Cell cycle control protein cwf14 (NCU00417) in Neurospora crassa

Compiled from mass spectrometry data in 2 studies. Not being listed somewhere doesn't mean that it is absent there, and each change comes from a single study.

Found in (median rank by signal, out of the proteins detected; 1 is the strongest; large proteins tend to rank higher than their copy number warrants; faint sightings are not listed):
- conidia [rank 1600 of 3600 (1 study)]
- cultured cells [rank 1600 of 2800 (1 study)]
- mycelium [rank 2400 of 3600 (1 study)]